**Metabolites identified in pooled tissues of Coptis chinensis by LC-MS/MS spectral library matching**

Coptis chinensis (Chinese goldthread) is a medicinal plant of the buttercup family whose rhizome is known for protoberberine alkaloids such as berberine and coptisine. Extracts from several plant tissues were analysed together by liquid chromatography with tandem mass spectrometry. Compounds were named by matching their fragment spectra to reference libraries, so names are tentative and isomers may be confused.

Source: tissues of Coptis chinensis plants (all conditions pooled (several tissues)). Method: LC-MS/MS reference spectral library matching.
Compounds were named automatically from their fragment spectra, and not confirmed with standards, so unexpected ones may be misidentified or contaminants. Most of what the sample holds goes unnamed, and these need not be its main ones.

13-Methylberberine
2-Isopropylmalic acid
3-O-Feruloylquinic acid
4-Feruloylquinic acid
4-Guanidinobutanoic acid
4-Oxododecanedioic acid
4-p-Coumaroylquinic acid
5'-Deoxy-5'-(methylsulfinyl)adenosine
5'-Methylthioadenosine
Arginine
Asparaginyl-phenylalanine
Aspartic acid
Azelaic acid
Caffeoylquinic acid
Chlorogenic acid
Citric acid
Coclaurine
Coptisine
Coumaroylagmatine
Cryptochlorogenic acid
Feruloyl malate
Feruloylagmatine
Feruloylputrescine
Feruloyltyramine
gamma-Glutamylglutamic acid
Glutamic acid
Glutamine
Guanosine
Higenamine
Histidine
Isosakuranetin
Loliolide
Malic acid
Methyl ferulate
Mucic acid
N,O-Dimethylcoclaurine
N-Acetylphenylalanine
N-Acetyltryptophan
N-Feruloyl-3-methoxytyramine
N-Propionylphenylalanine
N6-Succinyladenosine
Nicotinamide riboside
Pantothenic acid
Phenylalanine
Phosphocholine
Pinocembrin
Pinoresinol
pyroGlu-Pro
Quinic acid
Reticuline
Riboflavin
Salsoline
Secoisolariciresinol
Sinapaldehyde
Sinapic acid
Sinapoyl malate
Syringaldehyde
Syringic acid
Taurine
Tetrahydropapaveroline
Tricarballylic acid
Tryptophan
Tyrosine
Tyrosyl-proline
Tyrosyl-Valine
UDP
Veratric acid

Several benzylisoquinoline alkaloids appear, including the pathway intermediates higenamine (norcoclaurine), coclaurine and reticuline, as well as N,O-dimethylcoclaurine, alongside the protoberberines coptisine and 13-methylberberine. Phenylpropanoid conjugates are also numerous, such as hydroxycinnamoyl quinic acids and feruloyl amides of agmatine, putrescine and tyramine. Berberine itself is not among the identified names, which likely reflects the limits of library matching rather than its amount in the plant.